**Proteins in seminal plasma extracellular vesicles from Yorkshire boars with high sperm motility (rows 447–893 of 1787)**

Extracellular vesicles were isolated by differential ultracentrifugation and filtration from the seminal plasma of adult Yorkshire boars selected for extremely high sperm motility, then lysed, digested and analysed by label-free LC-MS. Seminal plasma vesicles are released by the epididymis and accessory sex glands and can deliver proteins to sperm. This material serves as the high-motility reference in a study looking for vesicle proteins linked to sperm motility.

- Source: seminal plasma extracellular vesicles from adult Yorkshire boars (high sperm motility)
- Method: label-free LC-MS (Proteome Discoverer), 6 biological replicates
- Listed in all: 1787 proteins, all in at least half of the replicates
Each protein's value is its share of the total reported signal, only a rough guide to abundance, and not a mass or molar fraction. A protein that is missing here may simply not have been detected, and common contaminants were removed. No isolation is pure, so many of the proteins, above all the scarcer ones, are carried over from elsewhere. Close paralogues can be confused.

rank,gene name,accession,protein name,amount (ppm)
447,TWF1,F1SGZ8,Twinfilin actin binding protein 1,77
448,ZNRF2,A0A287B011,Zinc and ring finger 2,76
449,FERMT1,F1SBL4,Fermitin family member 1,76
450,CRYBA1,A0A287ACE6,Crystallin beta A1,76
451,RAB8A,F2Z5I8,Uncharacterized protein,75
452,TEX101,F1RMW6,Uncharacterized protein,75
453,STARD10,F1SUV1,StAR related lipid transfer domain containing 10,75
454,TPT1,A0A287B4E6,Translationally-controlled tumor protein,75
455,CAP1,F1SMC0,Adenylyl cyclase-associated protein,75
456,SORD,A0A287AT21,Sorbitol dehydrogenase,74
457,PGM1,G0Z3A1,Phosphoglucomutase 1,74
458,BROX,A0A287AAM4,BRO1 domain and CAAX motif containing,74
459,CRISP2,F1RPZ6,Cysteine-rich secretory protein 2,73
460,VTA1,F1S6Z8,Vesicle trafficking 1,73
461,LGALS3,K7GRV5,Galectin,72
462,S100A14,F1SFV3,Uncharacterized protein,72
463,LOC100515176,F1SHY5,tryptase,72
464,CRYZ,A0A287B820,Quinone oxidoreductase,72
465,CHMP2A,I3LSS2,Charged multivesicular body protein 2A,72
466,EML2,A0A286ZNW1,Echinoderm microtubule associated protein like 2,71
467,RALB,I3LV17,RAS like proto-oncogene B,71
468,AQP7,A9Y007,Aquaporin 7,71
469,ST13,A0A287B8B1,Uncharacterized protein,71
470,RAB35,A0A287BFE6,Uncharacterized protein,71
471,LASP1,M3VJZ7,LIM and SH3 domain protein 1,71
472,FABP5,F6PVY0,Uncharacterized protein,71
473,F1RJL7,F1RJL7,Disintegrin and metalloproteinase domain-containing protein 1a-like,70
474,GAB1,K7GMT1,GRB2 associated binding protein 1,70
475,B5APU4,B5APU4,Actin-related protein 3-like protein,70
476,LGALS3BP,M3V7X9,"Lectin, galactoside-binding, soluble, 3 binding protein",70
477,HSPA2,F1SA70,Heat shock protein family A (Hsp70) member 2,70
478,SLC16A6,F1RV21,Solute carrier family 16 member 6,70
479,PROS1,A0A287A6Q0,Protein S,70
480,VAMP8,I3LHS5,Vesicle associated membrane protein 8,69
481,CSNK1G3,A0A287B261,Casein kinase 1 gamma 3,69
482,ADGRG2,K7GPV0,Adhesion G protein-coupled receptor G2,69
483,ITPA,A0A287B9Y7,Inosine triphosphate pyrophosphatase,69
484,GLUL,D0G6X5,Glutamine synthetase,69
485,CMTM2,A0A286ZRE9,CKLF like MARVEL transmembrane domain containing 2,68
486,LGALS9,A0A287A342,Galectin,68
487,P51524,P51524,Prophenin and tritrpticin precursor,68
488,GARS,F1SII4,Glycyl-tRNA synthetase,67
489,DDT,A0A287A278,Uncharacterized protein,67
490,UBE2V1,I3LFW6,Uncharacterized protein,67
491,ACY1,A0A286ZX40,Aminoacylase-1,67
492,IGHM,A0A287ALC1,Ig mu chain C region,67
493,ICAM1,F1S3J9,Intercellular adhesion molecule 1,67
494,SEC14L2,A0A286ZRQ5,Uncharacterized protein,66
495,NPTN,F1SIC5,Neuroplastin,65
496,QSOX1,F1S682,Sulfhydryl oxidase,65
497,FASN,I3LC73,Uncharacterized protein,64
498,SLC9A3R2,B6EAV5,Na(+)/H(+) exchange regulatory cofactor NHE-RF,63
499,YKT6,F1SSG1,Uncharacterized protein,63
500,AFDN,A0A287BMR7,"Afadin, adherens junction formation factor",63
501,NEU1,B9TSS6,Sialidase 1,63
502,CFD,P51779,Complement factor D,62
503,HEBP1,A0A286ZSH3,Heme-binding protein 1,62
504,LOC100523732,F1SCU8,"B(0,+)-type amino acid transporter 1",62
505,DNAJC5,A0A287AJR6,DnaJ heat shock protein family (Hsp40) member C5,62
506,RHOB,Q06AT8,RHOB,62
507,HSPA1L,A5A8V7,Heat shock 70 kDa protein 1-like,62
508,RAB22A,A5GHL0,"RAB22A, member RAS oncogene family",61
509,PTPN23,K9J4U9,Tyrosine-protein phosphatase non-receptor type 23,61
510,SLC13A2,F1RNC8,Uncharacterized protein,61
511,PMM2,F1RKY8,Phosphomannomutase,61
512,ABHD14B,A0A287A5T1,Abhydrolase domain containing 14B,60
513,ABCA5,F1RV27,ATP binding cassette subfamily A member 5,60
514,S100A12,P80310,Protein S100-A12,60
515,CD82,B7ZEQ3,Tetraspanin,60
516,SLC3A2,B2D2K7,Solute carrier family 3 member 2,60
517,APEH,P19205,Acylamino-acid-releasing enzyme,60
518,PSMA1,F2Z5L7,Proteasome subunit alpha type,59
519,S100A16,F2Z5M4,Protein S100,59
520,DARS,A0A286ZYS2,Aspartyl-tRNA synthetase,58
521,SHTN1,F1S4S1,Shootin 1,58
522,PCBP1,I3LEC2,Poly(rC) binding protein 1,58
523,SERINC3,K9IWC1,Serine incorporator 3,58
524,DIS3L2,A0A287BJL2,DIS3-like exonuclease 2,58
525,ERK2,E3UV40,Mitogen-activated protein kinase,58
526,grp-58,E1CAJ5,Protein disulfide-isomerase,57
527,TMED10,A0A286ZV95,Transmembrane p24 trafficking protein 10,57
528,CRYBB3,F2Z4Y7,Crystallin beta B3,57
529,SERINC5,F1RF26,Serine incorporator 5,57
530,TTC38,A0A287AH70,Tetratricopeptide repeat domain 38,57
531,CAPZA1,A0PFK5,F-actin-capping protein subunit alpha-1,57
532,VCP,F1SIH8,Transitional endoplasmic reticulum ATPase,57
533,DCK,A0A287AEC1,Deoxycytidine kinase,57
534,BDH2,I3LHC8,3-hydroxybutyrate dehydrogenase 2,56
535,CLDN23,A0A288CFV8,Claudin,56
536,FDPS,D0G6X4,Farnesyl diphosphate synthase,56
537,PLCB4,A0A287B1F3,"1-phosphatidylinositol 4,5-bisphosphate phosphodiesterase",56
538,LY6K,A0A287ALH7,Uncharacterized protein,56
539,PPP2R1A,A0A287BB72,Serine/threonine-protein phosphatase 2A 65 kDa regulatory subunit A alpha isoform,56
540,ATP2B4,A0A287APC7,Calcium-transporting ATPase,56
541,PCBD1,F1SUB1,Pterin-4 alpha-carbinolamine dehydratase 1,55
542,PRKACA,F1SD45,cAMP-dependent protein kinase catalytic subunit alpha,54
543,CNNM3,F1STC7,Cyclin and CBS domain divalent metal cation transport mediator 3,54
544,DDAH2,A0A287A5S7,Dimethylarginine dimethylaminohydrolase 2,54
545,CLDN7,C3VPJ4,Claudin,53
546,TMEM30B,F1SRU8,Cell cycle control protein,53
547,RAB21,A0A287A4W6,"RAB21, member RAS oncogene family",53
548,PPP1R16A,A0A286ZUK9,Uncharacterized protein,53
549,XPNPEP1,K9IVF7,"X-prolyl aminopeptidase (Aminopeptidase P) 1, soluble",52
550,F1SQ14,F1SQ14,Uncharacterized protein,52
551,PPIL1,A0A287AFF5,Peptidyl-prolyl cis-trans isomerase,52
552,SND1,F1SML4,Staphylococcal nuclease domain-containing protein,52
553,YWHAH,F2Z4Y1,Tyrosine 3-monooxygenase/tryptophan 5-monooxygenase activation protein eta,52
554,PSAP,F1SU97,Saposin-B-Val,52
555,C6orf132,A0A286ZRH1,Chromosome 6 open reading frame 132,52
556,CAPN7,I3LBF0,Calpain-7,52
557,RRAS2,A0A287A328,Uncharacterized protein,51
558,ESPN,F1RIL6,Espin,51
559,LAMA5,A0A287AEH1,Laminin subunit alpha 5,51
560,STX12,I3LHT9,Uncharacterized protein,51
561,DAB2,A0A287BIU3,"DAB2, clathrin adaptor protein",51
562,HDAC10,I3LKB5,Histone deacetylase,51
563,CD9,I3LPR3,Tetraspanin,50
564,FIS1,A0A287ADK7,Mitochondrial fission 1 protein,50
565,A0A287AE24,A0A287AE24,Ig-like domain-containing protein,50
566,STX2,A0A287BKT9,Syntaxin 2,50
567,ATP6V1A,F1SP93,V-type proton ATPase catalytic subunit A,50
568,VPS37B,F1REY0,Uncharacterized protein,50
569,TMPRSS4,F1SAM4,Transmembrane serine protease 4,49
570,I3LJJ6,I3LJJ6,Uncharacterized protein,49
571,GPRC5B,F1RPA3,G protein-coupled receptor class C group 5 member B,49
572,GNAO1,A0A287A9G3,G protein subunit alpha o1,49
573,AHNAK,A0A287A608,AHNAK nucleoprotein,48
574,CAND1,F1RYI3,Uncharacterized protein,48
575,HPCAL1,Q06AT0,Hippocalcin-like protein 1,48
576,AQP9,A9YF33,Aquaporin 9,48
577,CLDN3,C3VPJ5,Claudin,47
578,RPS6KA3,F1SQN4,Non-specific serine/threonine protein kinase,47
579,SPR,A0A286ZKH3,Uncharacterized protein,47
580,NAPG,A0A287AYY9,NSF attachment protein gamma,47
581,PRKAR2A,C1PIG4,cAMP-dependent protein kinase regulatory subunit type II alpha,47
582,FAM177A1,A0A287AWY8,Family with sequence similarity 177 member A1,47
583,DNPEP,F1SR76,Aspartyl aminopeptidase,46
584,CCT8,I3LCA2,Chaperonin containing TCP1 subunit 8,46
585,SNX18,A0A286ZLS9,Sorting nexin 18,46
586,PSMA6,F2Z5N0,Proteasome subunit alpha type,46
587,GALM,Q9GKX6,Galactose mutarotase,46
588,NCKAP1,A0A287AJY4,NCK associated protein 1,46
589,EFNA1,F1RGR4,Ephrin-A1,46
590,RAP2C,I3LH60,"RAP2C, member of RAS oncogene family",46
591,VPS4A,I3LL27,Uncharacterized protein,45
592,PROKR1,A0A287B5V5,Prokineticin receptor 1,45
593,Tollip,G9M4N3,Toll-interacting protein,45
594,TBC1D10A,F1RFD6,Uncharacterized protein,45
595,B2LUG8,B2LUG8,Interferon stimulated gene 15,45
596,TMOD3,Q9N0Y9,Ubiquitous tropomodulin U-Tmod,45
597,ARF4,Q56P20,ADP-ribosylation factor 4,45
598,CCT7,D0G0C9,T-complex protein 1 subunit eta,45
599,ADGRG6,A0A287B347,Adhesion G protein-coupled receptor G6,44
600,UBL3,A0A287B7A4,Ubiquitin-like protein,43
601,NSF,I3LTE8,"N-ethylmaleimide sensitive factor, vesicle fusing ATPase",43
602,ATP13A3,F1SFG4,Cation-transporting ATPase,43
603,ANXA8,F1SEN1,Annexin,43
604,ADAM9,F1RZL4,ADAM metallopeptidase domain 9,43
605,FH,Q8MI72,Complement regulator factor H,43
606,A0A287BF29,A0A287BF29,Glycerol-3-phosphate dehydrogenase,42
607,CPE,A1IU54,Carboxypeptidase E,42
608,RANBP1,F1RHM8,RAN binding protein 1,42
609,ATP11A,M3UYZ6,Phospholipid-transporting ATPase,42
610,Q1RLJ2,Q1RLJ2,EP2E protein,42
611,PYGL,F1SFF8,"Alpha-1,4 glucan phosphorylase",42
612,LOC100525318,I3LAB9,Solute carrier family 23 member 1-like,41
613,CCT3,F1RP17,T-complex protein 1 subunit gamma,41
614,DNASE1L1,A0A287BHR4,Deoxyribonuclease,41
615,SHISA4,A0A287B144,Shisa family member 4,41
616,STAMBP,F1SLF9,STAM binding protein,41
617,PSAT1,F1SIJ9,Phosphoserine aminotransferase,40
618,STMN1,Q6DUB7,Stathmin,40
619,TOM1L1,A0A286ZN79,Target of myb1 like 1 membrane trafficking protein,40
620,ARPC1B,B5APU6,Actin-related protein 2/3 complex subunit,40
621,LOC110255172,F1SSB1,Uncharacterized protein,40
622,ARF6,A0A2C9F363,ADP-ribosylation factor 6,40
623,CSTB,Q29290,Cystatin-B,40
624,CD151,F1RYZ1,Tetraspanin,40
625,EFR3A,A0A287AYC0,EFR3 homolog A,40
626,REPS2,K7GP76,RALBP1 associated Eps domain containing 2,40
627,RP2,I3L855,Protein XRP2,39
628,MMP7,F1SV71,Matrix metalloproteinase,39
629,LANCL1,A0A286ZXU8,LanC like 1,39
630,LOC110255249,F1S4A7,Uncharacterized protein,39
631,WBP2,I3LC26,WW domain binding protein 2,39
632,RAB11FIP1,A0A287AW49,Uncharacterized protein,39
633,NCSTN,F1RJY0,Nicastrin,39
634,SMS,K7GLP9,Uncharacterized protein,39
635,MTHFR,F1RF82,Methylenetetrahydrofolate reductase,38
636,DBNL,F1ST81,Drebrin like,38
637,PGLS,F1S956,6-phosphogluconolactonase,38
638,Q000H9,Q000H9,Glutathione S-transferase mu 2,38
639,PNP,A0A287AM78,Purine nucleoside phosphorylase,37
640,MAP2K1,A0A287BK75,Uncharacterized protein,37
641,NARS,F1S1X3,Asparaginyl-tRNA synthetase,37
642,PPM1A,F1SSI1,"Protein phosphatase, Mg2+/Mn2+ dependent 1A",37
643,CRYAB,B1Q039,Alpha-crystallin B chain,37
644,RHEB,F2Z5R2,GTP-binding protein Rheb,37
645,TXNL1,A0A287BP50,Thioredoxin like 1,37
646,CASP3,A0A287AZZ1,Caspase-3,37
647,MYOF,A0A287BPY3,Myoferlin,37
648,PITPNB,F1RG66,Uncharacterized protein,37
649,SLC52A3,F1S866,Solute carrier family 52 member 3,37
650,PSMB6,F1RFV5,Proteasome subunit beta,36
651,MS4A14,I3LD34,Uncharacterized protein,36
652,P2RX2,F1RI70,P2X purinoceptor,36
653,SKP1,A0A287ARU4,S-phase kinase associated protein 1,36
654,DOCK9,A0A287AVY9,Dedicator of cytokinesis 9,35
655,DNAJB2,A0A287A4R7,DnaJ heat shock protein family (Hsp40) member B2,35
656,CHMP6,F1RZY6,Charged multivesicular body protein 6,35
657,CAPNS1,P04574,Calpain small subunit 1,35
658,TIMP1,P35624,Metalloproteinase inhibitor 1,35
659,ACAT2,A0A287AHQ0,Acetyl-CoA acetyltransferase 2,35
660,STIP1,I3LNG8,Stress induced phosphoprotein 1,35
661,MYO3B,A0A287AZI8,Myosin IIIB,35
662,CAPN1,P35750,Calpain-1 catalytic subunit,35
663,ACTR2,B5APU3,ARP2 actin related protein 2 homolog,35
664,ATP1B3,A0A287B5A2,Sodium/potassium-transporting ATPase subunit beta,35
665,RAN,F1RFQ7,GTP-binding nuclear protein Ran,34
666,SELENBP1,F1ST01,Selenium binding protein 1,34
667,PPP1CC,F1RNL4,Serine/threonine-protein phosphatase,34
668,C1orf198,A0A287A947,Chromosome 1 open reading frame 198,34
669,QPCT,A0A287AEJ1,Glutaminyl-peptide cyclotransferase,34
670,PCTP,F1RSE1,Uncharacterized protein,34
671,NQO2,A0A286ZIQ2,N-ribosyldihydronicotinamide:quinone reductase 2,34
672,A0A287B2F5,A0A287B2F5,Uncharacterized protein,34
673,USP5,F1SLU6,Ubiquitin carboxyl-terminal hydrolase,33
674,CMBL,A0A287A6V9,Carboxymethylenebutenolidase homolog,33
675,ASAH1,F1SES5,N-acylsphingosine amidohydrolase 1,33
676,TSPAN1,F1S3V5,Tetraspanin,32
677,ARL15,F1SLQ2,ADP ribosylation factor like GTPase 15,32
678,A0A287A8R2,A0A287A8R2,Uncharacterized protein,32
679,CRB3,F1SBS8,"Crumbs 3, cell polarity complex component",32
680,GSR,F1RX66,Glutathione reductase,32
681,RNASE9,A0A287AUN3,Uncharacterized protein,32
682,BCL2L12,F1RHX9,BCL2 like 12,32
683,PTGDS,Q29095,Prostaglandin-H2 D-isomerase,32
684,S100A2,K7GQ95,Protein S100,32
685,PAK4,I3LSG7,Non-specific serine/threonine protein kinase,31
686,WASF2,F1STN6,WAS protein family member 2,31
687,QDPR,Q8MJ30,Dihydropteridine reductase,31
688,AP2B1,F1S182,AP complex subunit beta,31
689,ZDHHC3,F1SRB4,Palmitoyltransferase,31
690,MMP-2,Q95JA4,Gelatinase A,31
691,TUBB,F2Z5B2,Tubulin beta chain,31
692,TARS,F1SP18,Threonyl-tRNA synthetase,31
693,HSP90AB1,F1RQU2,Uncharacterized protein,31
694,S100A8,C3S7K5,Protein S100,31
695,VPS37C,A0A286ZXK7,"VPS37C, ESCRT-I subunit",30
696,PLPBP,A0A287B8H3,Pyridoxal phosphate homeostasis protein,30
697,B0LFE9,B0LFE9,Complement component 4,30
698,GLB1L2,A0A286ZWU4,Beta-galactosidase,30
699,CRIP2,A0A165DE67,Cysteine-rich protein 2,30
700,SH3GL1,F1S7L8,"SH3 domain containing GRB2 like 1, endophilin A2",30
701,S100A9,C3S7K6,Calcium-binding protein A9,30
702,ALDOC,F1RJ25,Fructose-bisphosphate aldolase,30
703,TNFAIP2,A0A287AZQ5,TNF alpha induced protein 2,30
704,ARL3,A0A286ZN47,ADP-ribosylation factor-like protein 3,30
705,MGRN1,A0A287B3H7,Mahogunin ring finger 1,30
706,CNDP1,W6D796,Beta-Ala-His dipeptidase,29
707,RAB5C,A0A287BN36,Uncharacterized protein,29
708,YARS,I3L804,Tyrosine--tRNA ligase,29
709,HSPA5,A0A287BIL8,Endoplasmic reticulum chaperone BiP,29
710,HSPH1,A0A286ZMW4,Heat shock protein family H (Hsp110) member 1,29
711,STK25,A0A286ZVI3,Serine/threonine kinase 25,29
712,TLR2,D3JEM3,Toll-like receptor 2,29
713,PDAP1,A0A287BQ14,PDGFA associated protein 1,29
714,INPP5A,A0A287BRF7,Inositol polyphosphate-5-phosphatase A,29
715,ACTN4,A0A287AA30,Actinin alpha 4,29
716,AP2A1,I3LK24,AP-2 complex subunit alpha,29
717,BLVRA,F1SSF5,Biliverdin reductase A,28
718,RAB27B,A0A287BD81,"RAB27B, member RAS oncogene family",28
719,TES,Q2QLE3,Testin,28
720,ATP9A,A5GFS1,Phospholipid-transporting ATPase,28
721,GSS,F1S4X9,Glutathione synthetase,28
722,PGM3,F1RQM2,Phosphoacetylglucosamine mutase,28
723,PCMT1,P80895,Protein-L-isoaspartate(D-aspartate) O-methyltransferase,28
724,VNN2,F1S3Q9,Vanin 2,28
725,RGN,F1RWY0,Regucalcin,28
726,S100A13,K9J4R8,Protein S100-A13,28
727,MPI,A0A287BL80,Mannose-6-phosphate isomerase,28
728,RENBP,P17560,N-acylglucosamine 2-epimerase,28
729,FOLR2,A0A287BJS7,Folate receptor beta,27
730,ATP6V1E1,A0A287AIQ8,ATPase H+ transporting V1 subunit E1,27
731,VPS36,F1RMD6,Uncharacterized protein,27
732,HSPA4,A0A287B6J6,Heat shock protein family A (Hsp70) member 4,27
733,RAP2A,Q06AU2,Ras-related protein Rap-2a,27
734,DPP7,A0A286ZJD8,Dipeptidyl peptidase 7,27
735,ZC3HAV1,A0A288CG04,"Zinc finger CCCH-type containing, antiviral 1",26
736,ATP6V1B2,F1RMZ8,ATPase H+ transporting V1 subunit B2,26
737,A0A286ZXN4,A0A286ZXN4,Uncharacterized protein,26
738,MAPRE1,A0A286ZPA2,Uncharacterized protein,26
739,PRKAR1A,A0A287AKY1,cAMP-dependent protein kinase type I-alpha regulatory subunit,26
740,ARPC4,B5APU9,Actin-related protein 2/3 complex subunit 4,26
741,THBS1,F1SS26,Uncharacterized protein,26
742,OTUB1,C5H0C6,Ubiquitin thioesterase,26
743,GK5,A0A287BJX4,Glycerol kinase 5,26
744,RAB5A,Q06AU6,Ras-related protein Rab-5A,26
745,GNG7,A0A287AHC5,Guanine nucleotide-binding protein subunit gamma,26
746,ISCA2,F1S3F3,Iron-sulfur cluster assembly 2,26
747,BLVRB,I3LQH7,Biliverdin reductase B,25
748,PRKCD,A0A287BBY6,Protein kinase C delta type,25
749,PLCD4,F1SRY6,Phosphoinositide phospholipase C,25
750,MADH1,Q864V7,Mothers against decapentaplegic homolog,25
751,CFTR,F1SJE1,Cystic fibrosis transmembrane conductance regulator,25
752,LZTFL1,K7GPK8,Leucine zipper transcription factor like 1,25
753,PTGES3,F1SL99,Uncharacterized protein,25
754,PGP,A0A287BHL2,Phosphoglycolate phosphatase,25
755,OSBP,F1RMJ9,Oxysterol-binding protein,25
756,HBA,P01965,Hemoglobin subunit alpha,25
757,TWF2,F1SIX7,Twinfilin actin binding protein 2,25
758,LXN,I3LN84,Latexin,25
759,GRHPR,F1ST73,Glyoxylate and hydroxypyruvate reductase,24
760,ARRB1,A0A286ZZD7,Arrestin beta 1,24
761,PDCD10,F2Z5R5,Programmed cell death 10,24
762,SNX1,F1S0A3,Sorting nexin 1,24
763,CSRP2,F1RYJ8,Uncharacterized protein,24
764,LOC100519082,F1RGC4,Interferon-induced transmembrane protein 1,24
765,CNIH2,A0A286ZJ53,Uncharacterized protein,24
766,LOC100738684,A0A286ZJU5,Malignant T-cell-amplified sequence,24
767,YWHAG,F2Z4Z1,Tyrosine 3-monooxygenase/tryptophan 5-monooxygenase activation protein gamma,24
768,SLA-2,Q860U4,MHC class I antigen,24
769,DHRS11,F1S1B9,Uncharacterized protein,24
770,AARS,F1S431,Alanine--tRNA ligase,24
771,PRXL2B,A9CQL8,Prostamide/prostaglandin F synthase,24
772,A0A287AKL9,A0A287AKL9,WAP four-disulfide core domain protein 15B,23
773,SLC43A3,A0A287AFE5,Solute carrier family 43 member 3,23
774,GLO1,I3LDM7,Lactoylglutathione lyase,23
775,ABR,A0A287A0G2,"ABR, RhoGEF and GTPase activating protein",23
776,PSMB7,A1XQU1,Proteasome subunit beta type-7,23
777,ENTPD1,F1SC45,Ectonucleoside triphosphate diphosphohydrolase 1,23
778,PPP1CB,P61292,Serine/threonine-protein phosphatase PP1-beta catalytic subunit,23
779,TSPAN6,F1S1M4,Tetraspanin,23
780,MTPN,K9IVW4,Myotrophin,23
781,SMPDL3B,F1STN0,Sphingomyelin phosphodiesterase acid like 3B,23
782,SH3BGRL,F1S1R4,SH3 domain-binding glutamic acid-rich-like protein,23
783,SH3BP4,A0A287AAN4,SH3 domain binding protein 4,22
784,EIF4A1,I3LLD5,Eukaryotic translation initiation factor 4A1,22
785,SLA-DQB,Q8MHT0,MHC class II antigen,22
786,PDLIM5,A0A287AN95,PDZ and LIM domain 5,22
787,RAB11FIP2,A0A287BJL3,RAB11 family interacting protein 2,22
788,CAPN2,I3LQD3,Calpain-2 catalytic subunit,22
789,UBXN6,F1S7L6,UBX domain protein 6,22
790,PLLP,F1RF33,Plasmolipin,22
791,PTK7,F1RRN0,Protein tyrosine kinase 7 (inactive),22
792,SVIP,A0A287B4F7,Small VCP interacting protein,22
793,USP14,I3LIN5,Ubiquitin specific peptidase 14,22
794,STXBP6,F2Z5M8,Syntaxin binding protein 6,22
795,HAAO,A0A286ZLU2,"3-hydroxyanthranilate 3,4-dioxygenase",22
796,CSNK1G1,A0A287A139,Casein kinase 1 gamma 1,22
797,NT5E,K7GSR6,5'-nucleotidase ecto,21
798,NANS,D0G780,N-acetylneuraminic acid synthase,21
799,PLAT,F1SE20,Plasminogen activator,21
800,P62802,P62802,Histone H4,21
801,A0A287A7G8,A0A287A7G8,Histone H2B,21
802,FLOT2,F1RNA6,Flotillin 2,21
803,ZPBP,F1SF28,Zona pellucida-binding protein 1,21
804,FTH1,A0A287ARR1,Ferritin,21
805,LTA4H,F1SQR8,Leukotriene A(4) hydrolase,21
806,E3,Q8MI70,Epididymal secretory protein E3,21
807,EHD3,A0A287B1T2,EH domain containing 3,21
808,PTPA,A0A287ARC8,Serine/threonine-protein phosphatase 2A activator,21
809,KRIT1,F1SFD0,"KRIT1, ankyrin repeat containing",21
810,EIF4H,I3L594,Uncharacterized protein,21
811,PLBD2,F1RKC7,Phospholipase B-like,20
812,HTATIP2,F1SFY5,HIV-1 Tat interactive protein 2,20
813,LMAN1,F1SMS8,"Lectin, mannose binding 1",20
814,GCNT1,F1SIN0,"Glucosaminyl (N-acetyl) transferase 1, core 2",20
815,CASP6,F1S131,Caspase 6,20
816,KRT8,A0A287A8E9,Uncharacterized protein,20
817,RHOF,Q06AT7,RHOF,20
818,ABCA14,F1RPC9,ATP binding cassette subfamily A member 14,20
819,NAGA,A0A287AV20,Alpha-galactosidase,20
820,SLA-1,A0A0A7BZH3,MHC class I antigen,20
821,UBE2D3,F1S105,Uncharacterized protein,20
822,ACP1,F1S9H9,Low molecular weight phosphotyrosine protein phosphatase,20
823,C4orf19,F1S4L8,Chromosome 4 open reading frame 19,20
824,SCRN2,F1RWI8,Secernin 2,20
825,PSMB1,A0A287BPP9,Proteasome subunit beta,20
826,GNPDA1,A0A287AHC2,Glucosamine-6-phosphate isomerase,20
827,APOA1,K7GM40,Apolipoprotein A-I,20
828,CDK16,K7GKS2,Cyclin dependent kinase 16,20
829,CST6,F1RU34,Cystatin,19
830,CHMP4A,A0A286ZN07,Charged multivesicular body protein 4A,19
831,LOC110260932,A0A286ZW53,Uncharacterized protein,19
832,STXBP1,F1RS11,Syntaxin binding protein 1,19
833,GMPPB,P0C5I2,Mannose-1-phosphate guanylyltransferase catalytic subunit beta,19
834,GSPT1,I3LNK5,G1 to S phase transition 1,19
835,PSMA3,F1SSL6,Proteasome subunit alpha type,19
836,PAK2,F1SQW0,Non-specific serine/threonine protein kinase,19
837,IL1RN,Q29056,Interleukin-1 receptor antagonist protein,19
838,DNAJA1,F1SE73,DnaJ heat shock protein family (Hsp40) member A1,19
839,RBBP7,F1SQR0,"RB binding protein 7, chromatin remodeling factor",19
840,MUC13B,G3M434,Mucin 13B,19
841,SDF4,F1RJF7,Stromal cell derived factor 4,19
842,PPP3CA,Q95MZ3,Serine/threonine-protein phosphatase,19
843,NUDCD2,A0A287APJ0,NudC domain containing 2,19
844,MYO1E,F1S057,Myosin IE,18
845,STUB1,A0A287BGG6,STIP1 homology and U-box containing protein 1,18
846,GBE1,A0A287AII8,"1,4-alpha-glucan branching enzyme 1",18
847,PNPO,A0A287BB89,Pyridoxamine 5'-phosphate oxidase,18
848,NEURL1B,F1RRZ8,Neuralized E3 ubiquitin protein ligase 1B,18
849,RAB4A,A0A287AKG6,"RAB4A, member RAS oncogene family",18
850,RAB6A,A0A287AMK7,"RAB6A, member RAS oncogene family",18
851,DTD1,F1SBH1,D-aminoacyl-tRNA deacylase,18
852,MGAT4C,A0A287AS89,"Alpha-1,3-mannosyl-glycoprotein 4-beta-N-acetylglucosaminyltransferase C",18
853,SLCO1A2,F1SQZ6,Solute carrier organic anion transporter family member,18
854,RNASE12,F1S8I0,Ribonuclease A family member 12 (inactive),18
855,KYAT3,F1S4D5,Kynurenine aminotransferase 3,18
856,CLTC,I3LGD4,Clathrin heavy chain,18
857,ISYNA1,A0A287BDF8,Inositol-3-phosphate synthase 1,18
858,TXNDC8,F1SND1,Uncharacterized protein,18
859,HSPB1,A0A2C9F366,Heat shock protein beta-1,18
860,SERPINB1,F2Z5B1,Leukocyte elastase inhibitor,18
861,SHMT1,A0A286ZN35,Serine hydroxymethyltransferase,18
862,GCC2,A0A287B5U7,GRIP and coiled-coil domain containing 2,18
863,PKN1,F1SCG1,Protein kinase N1,18
864,B6DX83,B6DX83,V-crk sarcoma virus CT10 oncogene-like protein isoform b,18
865,PHACTR4,I3LRQ5,Phosphatase and actin regulator,17
866,PRPS2,K7GL74,Uncharacterized protein,17
867,PSME1,Q64L94,Proteasome activator complex subunit 1,17
868,CRYBB1,Q007T1,Beta-crystallin B1,17
869,OXSR1,Q863I2,Serine/threonine-protein kinase OSR1,17
870,CCNY,F1RUR3,Cyclin Y,17
871,IGSF8,F1RJW5,Immunoglobulin superfamily member 8,17
872,fbp1,O77657,"Fructose-1,6-bisphosphatase",17
873,RASA2,A0A287B5R2,RAS p21 protein activator 2,17
874,MAT2B,A0A287AEU6,Methionine adenosyltransferase 2 subunit beta,17
875,GK,F1SPV0,Uncharacterized protein,17
876,TSTA3,A0A286ZUK6,Tissue specific transplantation antigen P35B,17
877,GML,A0A287BBM3,Uncharacterized protein,17
878,CD36,A0A287B2T5,Uncharacterized protein,17
879,ISOC1,F1RKJ9,Isochorismatase domain containing 1,17
880,GLIPR1L1,A0A287BCV9,GLIPR1 like 1,17
881,APOB,F1SCV9,Apolipoprotein B,17
882,ANO1,F1RY81,Anoctamin,17
883,MVB12A,A0A287AP77,Multivesicular body subunit 12A,17
884,LRRC57,F1SI25,Uncharacterized protein,17
885,BRK1,F2Z5S6,"BRICK1, SCAR/WAVE actin nucleating complex subunit",17
886,GALK2,F1SQG6,Galactokinase 2,17
887,UBE2L3,B8Y648,Ubiquitin-conjugating enzyme E2L 3,17
888,RIT1,I3LBP8,GTP-binding protein Rit1,17
889,SNX5,F1SBI1,Sorting nexin,16
890,AHCY,A0A287B4J2,Adenosylhomocysteinase,16
891,ZFAND2B,A0A287AUX5,Zinc finger AN1-type containing 2B,16
892,CUTA,A0A287ADB5,CutA divalent cation tolerance homolog,16
893,ITGB2,A0A287AK86,Integrin beta,16